## NHERF2 (Na(+)/H(+) exchange regulatory cofactor NHE-RF) in Sus scrofa

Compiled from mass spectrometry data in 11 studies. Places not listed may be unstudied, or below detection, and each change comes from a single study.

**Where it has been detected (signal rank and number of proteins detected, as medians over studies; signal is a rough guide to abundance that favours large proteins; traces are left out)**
- lung  no. 85 of 920 (1 study)
- lung  no. 520 of 4200 (2 studies, 310 to 730)
- pancreas  no. 2100 of 6000 (1 study)
- liver  no. 1200 of 1900 (1 study)
- heart  no. 1500 of 2400 (1 study)
- caudate nucleus  no. 2600 of 5100 (1 study)
- cerebral cortex  no. 2900 of 4600 (1 study)
- anterior pituitary cells  no. 3500 of 6400 (1 study)

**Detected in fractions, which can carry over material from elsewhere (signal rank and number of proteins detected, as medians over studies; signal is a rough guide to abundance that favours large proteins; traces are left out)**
- seminal plasma, extracellular vesicles  no. 460 of 1700 (1 study)
- gastric parietal cells, stimulation-associated vesicles  no. 640 of 2400 (1 study)
- gastric parietal cells, tubulovesicles  no. 700 of 2400 (1 study)

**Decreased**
- Duchenne muscular dystrophy model (DMD exon 52 deletion) vs wild type [skeletal muscle (tibialis cranialis) of 3.5-month-old pigs]: 1.6× (n=3)